Protein composition of decellularized human anterior lens capsule from cataract surgery [1-243 of 487]

During cataract surgery, a circular flap of anterior lens capsule is removed to reach the lens. These flaps came from patients with age-related cataract and no other eye disease. The adherent lens epithelial cells were stripped off with deoxycholate, leaving mainly the capsule, which is a thick basement membrane that surrounds the lens.

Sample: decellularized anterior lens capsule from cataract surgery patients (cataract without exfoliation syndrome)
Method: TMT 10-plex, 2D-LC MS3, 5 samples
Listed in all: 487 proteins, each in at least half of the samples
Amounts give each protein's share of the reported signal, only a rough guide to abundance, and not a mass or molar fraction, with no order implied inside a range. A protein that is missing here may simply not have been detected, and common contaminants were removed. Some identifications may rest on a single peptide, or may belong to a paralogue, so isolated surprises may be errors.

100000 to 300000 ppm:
COL4A2 Collagen alpha-2(IV) chain
TIMP3 Metalloproteinase inhibitor 3

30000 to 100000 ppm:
CLU Clusterin
COL4A4 Collagen alpha-4(IV) chain
CXCL14 C-X-C motif chemokine 14
HSPG2 Basement membrane-specific heparan sulfate proteoglycan core protein
LAMA5 Laminin subunit alpha-5
LAMB2 Laminin subunit beta-2
VTN Vitronectin

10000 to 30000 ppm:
ALB Albumin
APOE Apolipoprotein E
COL4A1 Collagen alpha-1(IV) chain
COL4A3 Collagen alpha-3(IV) chain
LAMC1 Laminin subunit gamma-1
NID1 Nidogen-1
PAPLN Papilin
TGFBI Transforming growth factor-beta-induced protein ig-h3

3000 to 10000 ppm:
AGRN Agrin
ANXA1 Annexin A1
ANXA2 Annexin A2
APCS Serum amyloid P-component
CHADL Chondroadherin-like protein
CHRDL1 Chordin-like protein 1
CHST14 Carbohydrate sulfotransferase 14
CLEC18A C-type lectin domain family 18 member A
COL18A1 Collagen alpha-1(XVIII) chain
COL4A5 Collagen alpha-5(IV) chain
COL5A1 Collagen alpha-1(V) chain
CPA6 Carboxypeptidase A6
CRYAB Alpha-crystallin B chain
CRYGS Gamma-crystallin S
DSP Desmoplakin
HTRA1 Serine protease HTRA1
LAMB1 Laminin subunit beta-1
LIPC Hepatic triacylglycerol lipase
NID2 Nidogen-2
PRELP Prolargin
PTGDS Prostaglandin-H2 D-isomerase
VIM Vimentin

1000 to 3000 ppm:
ADAMTS5 A disintegrin and metalloproteinase with thrombospondin motifs 5
ADAMTSL5 ADAMTS-like protein 5
AHNAK Neuroblast differentiation-associated protein AHNAK
ALDOA Fructose-bisphosphate aldolase A
C4B Complement C4-B
CNTNAP1 Contactin-associated protein 1
COL4A6 Collagen alpha-6(IV) chain
COL5A2 Collagen alpha-2(V) chain
CONT_071 (M34225) cytokeratin 8
CRYAA Alpha-crystallin A chain
CTSF Cathepsin F
DIPK2A Divergent protein kinase domain 2A
EEF1A1 Elongation factor 1-alpha 1
ENO1 Alpha-enolase
FBLN7 Fibulin-7
FBN1 Fibrillin-1
GAL3ST3 Galactose-3-O-sulfotransferase 3
GANAB Neutral alpha-glucosidase AB
GAPDH Glyceraldehyde-3-phosphate dehydrogenase
GPNMB Transmembrane glycoprotein NMB
GPX3 Glutathione peroxidase 3
H2BC12 Histone H2B type 1-K
H3-3A Histone H3.3
H4C1 Histone H4
ITIH5 Inter-alpha-trypsin inhibitor heavy chain H5
JUP Junction plakoglobin
LEFTY2 Left-right determination factor 2
LGI1 Leucine-rich glioma-inactivated protein 1
LMNA Prelamin-A/C
MGAT1 Alpha-1,3-mannosyl-glycoprotein 2-beta-N-acetylglucosaminyltransferase
OPTC Opticin
PKM Pyruvate kinase PKM
PPM1L Protein phosphatase 1L
PRSS56 Serine protease 56
RBP3 Retinol-binding protein 3
S100A8 Protein S100-A8
S100A9 Protein S100-A9
SBSPON Somatomedin-B and thrombospondin type-1 domain-containing protein
SCUBE3 Signal peptide, CUB and EGF-like domain-containing protein 3
SEMA3B Semaphorin-3B
SFRP2 Secreted frizzled-related protein 2
TFPI2 Tissue factor pathway inhibitor 2
TINAGL1 Tubulointerstitial nephritis antigen-like
TKT Transketolase
UBB Polyubiquitin-B
WNT10A Protein Wnt-10a

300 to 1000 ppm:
A2M Alpha-2-macroglobulin
ACTB Actin, cytoplasmic 1
ACTC1 Actin, alpha cardiac muscle 1
ACTN4 Alpha-actinin-4
AHSG Alpha-2-HS-glycoprotein
ALDH1A1 Aldehyde dehydrogenase 1A1
AMBP Protein AMBP
APOA1 Apolipoprotein A-I
ARG1 Arginase-1
ARSI Arylsulfatase I
ATP1A1 Sodium/potassium-transporting ATPase subunit alpha-1
ATP5F1A ATP synthase F(1) complex subunit alpha, mitochondrial
AZGP1 Zinc-alpha-2-glycoprotein
B3GALT1 Beta-1,3-galactosyltransferase 1
BCAM Basal cell adhesion molecule
CBR1 Carbonyl reductase [NADPH] 1
CDH1 Cadherin-1
CEMIP Cell migration-inducing and hyaluronan-binding protein
CHST12 Carbohydrate sulfotransferase 12
CHST7 Carbohydrate sulfotransferase 7
CPZ Carboxypeptidase Z
CRYBB2 Beta-crystallin B2
CTSB Cathepsin B
CTSD Cathepsin D
CXCL12 Stromal cell-derived factor 1
DIPK1B Divergent protein kinase domain 1B
DIPK1C Divergent protein kinase domain 1C
DYNC1H1 Cytoplasmic dynein 1 heavy chain 1
EMILIN1 EMILIN-1
F2 Prothrombin
F5 Coagulation factor V
F9 Coagulation factor IX
FBLN1 Fibulin-1
FN1 Fibronectin
FRZB Secreted frizzled-related protein 3
FUT3 3-galactosyl-N-acetylglucosaminide 4-alpha-L-fucosyltransferase FUT3
GALC Galactocerebrosidase
GBA1 Lysosomal acid glucosylceramidase
GOLGA3 Golgin subfamily A member 3
GSN Gelsolin
H2AC4 Histone H2A type 1-B/E
H2BC11 Histone H2B type 1-J
HBB Hemoglobin subunit beta
HMCN1 Hemicentin-1
HSPA1A Heat shock 70 kDa protein 1A
HSPB1 Heat shock protein beta-1
IGHG1 Immunoglobulin heavy constant gamma 1
IGKC Immunoglobulin kappa constant
IL17D Interleukin-17D
ITM2C Integral membrane protein 2C
LDHA L-lactate dehydrogenase A chain
LGALS1 Galectin-1
LGI4 Leucine-rich repeat LGI family member 4
LOXL1 Lysyl oxidase homolog 1
LRIT1 Leucine-rich repeat, immunoglobulin-like domain and transmembrane domain-containing protein 1
LTBP2 Latent-transforming growth factor beta-binding protein 2
MEST Mesoderm-specific transcript homolog protein
METRN Meteorin
METRNL Meteorin-like protein
MFGE8 Lactadherin
MGP Matrix Gla protein
MUCL1 Mucin-like protein 1
MYH9 Myosin-9
OAF Out at first protein homolog
OLFML3 Olfactomedin-like protein 3
PGK1 Phosphoglycerate kinase 1
PLEC Plectin
PLOD1 Procollagen-lysine,2-oxoglutarate 5-dioxygenase 1
PRCP Lysosomal Pro-X carboxypeptidase
PRSS23 Serine protease 23
RNASE4 Ribonuclease 4
RS1 Retinoschisin
S100A4 Protein S100-A4
SEMA3C Semaphorin-3C
SEMA3F Semaphorin-3F
SERPINA1 Alpha-1-antitrypsin
SERPINC1 Antithrombin-III
SERPINE2 Glia-derived nexin
SFRP1 Secreted frizzled-related protein 1
TNFRSF11B Tumor necrosis factor receptor superfamily member 11B
TPI1 Triosephosphate isomerase
TPP1 Tripeptidyl-peptidase 1
TXN Thioredoxin
VEGFB Vascular endothelial growth factor B
WNT2B Protein Wnt-2b

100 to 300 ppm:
AFP Alpha-fetoprotein
AKR1B1 Aldo-keto reductase family 1 member B1
ANXA5 Annexin A5
ANXA6 Annexin A6
APOC1 Apolipoprotein C-I
APRT Adenine phosphoribosyltransferase
ARF3 ADP-ribosylation factor 3
ATP5F1B ATP synthase F(1) complex subunit beta, mitochondrial
B3GALT6 Beta-1,3-galactosyltransferase 6
C3 Complement C3
CCT6A T-complex protein 1 subunit zeta
CD9 CD9 antigen
COL11A2 Collagen alpha-2(XI) chain
CPXM2 Inactive carboxypeptidase-like protein X2
CRLF1 Cytokine receptor-like factor 1
CRYBA1 Beta-crystallin A3
CTSH Pro-cathepsin H
DPYSL2 Dihydropyrimidinase-related protein 2
EFEMP1 EGF-containing fibulin-like extracellular matrix protein 1
FABP5 Fatty acid-binding protein 5
FKRP Ribitol 5-phosphate transferase FKRP
FLNA Filamin-A
FRAS1 Extracellular matrix organizing protein FRAS1
GAA Lysosomal alpha-glucosidase
GC Vitamin D-binding protein
GDF15 Growth/differentiation factor 15
GPI Glucose-6-phosphate isomerase
GXYLT2 Glucoside xylosyltransferase 2
HRG Histidine-rich glycoprotein
HSPA8 Heat shock cognate 71 kDa protein
IGFBP5 Insulin-like growth factor-binding protein 5
INHBC Inhibin beta C chain
ITM2B Integral membrane protein 2B
LFNG Beta-1,3-N-acetylglucosaminyltransferase lunatic fringe
LGALS7 Galectin-7
LOXL3 Lysyl oxidase homolog 3
LPL Lipoprotein lipase
LRRN2 Leucine-rich repeat neuronal protein 2
LTF Lactotransferrin
MFAP2 Microfibrillar-associated protein 2
MFAP4 Microfibril-associated glycoprotein 4
MMP28 Matrix metalloproteinase-28
NQO1 NAD(P)H dehydrogenase [quinone] 1
NTF3 Neurotrophin-3
PCSK5 Proprotein convertase subtilisin/kexin type 5
PDGFB Platelet-derived growth factor subunit B
PDIA3 Protein disulfide-isomerase A3
PDLIM2 PDZ and LIM domain protein 2
PEBP1 Phosphatidylethanolamine-binding protein 1
PGD 6-phosphogluconate dehydrogenase, decarboxylating
PHGDH D-3-phosphoglycerate dehydrogenase
PMEL Melanocyte protein PMEL
PPIA Peptidyl-prolyl cis-trans isomerase A
PPIB Peptidyl-prolyl cis-trans isomerase B
PRDX1 Peroxiredoxin-1
PRDX2 Peroxiredoxin-2
PRDX6 Peroxiredoxin-6
PRSS35 Inactive serine protease 35
RAC1 Ras-related C3 botulinum toxin substrate 1
S100A10 Protein S100-A10
S100A13 Protein S100-A13
SERPINF1 Pigment epithelium-derived factor
SLPI Antileukoproteinase
SOD3 Extracellular superoxide dismutase [Cu-Zn]
THSD4 Thrombospondin type-1 domain-containing protein 4
TNFSF13 Tumor necrosis factor ligand superfamily member 13
TOR1B Torsin-1B
TSKU Tsukushi
TTR Transthyretin
VDAC2 Non-selective voltage-gated ion channel VDAC2
WNT6 Protein Wnt-6
WSCD1 Sialate:O-sulfotransferase 1
WSCD2 Sialate:O-sulfotransferase 2

Basement membrane proteins dominate the list: collagen IV chains, laminins, nidogens and perlecan (HSPG2), with TIMP3 the most abundant and clusterin also prominent. Albumin, lens crystallins, vimentin and histones are also present, most likely from aqueous humor bathing the capsule and from residual lens cells.